== PHS1 – Very-long-chain (3R)-3-hydroxyacyl-CoA dehydratase PHS1, Saccharomyces cerevisiae ==

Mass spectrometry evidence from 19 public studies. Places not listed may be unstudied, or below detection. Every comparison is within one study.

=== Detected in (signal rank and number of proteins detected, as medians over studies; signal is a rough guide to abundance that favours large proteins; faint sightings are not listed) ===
- cultured cells [no. 1700 of 3500 (15 studies, middle half 1300 to 2100)]

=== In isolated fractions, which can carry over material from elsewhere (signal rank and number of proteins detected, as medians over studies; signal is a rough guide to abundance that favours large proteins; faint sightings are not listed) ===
- cultured cells, mitochondria [no. 1000 of 4100 (1 study)]

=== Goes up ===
- wild-type Saccharomyces cerevisiae cells grown in SCD medium; tunicamycin (4 h) vs untreated: 1.7× (n=4)
- Saccharomyces cerevisiae cells; ethanol vs glucose as carbon source, wild type: 1.5× (n=4)

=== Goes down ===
- chromatin fraction of alpha-factor G1-arrested Saccharomyces cerevisiae cells; Zeocin vs untreated, in wild-type cells: 1.6× (n=3)
- clarified lysate of Saccharomyces cerevisiae BY4742 cells from log-phase culture; desiccated and rehydrated soluble fraction vs total lysate: quantified only in total lysate (n=3)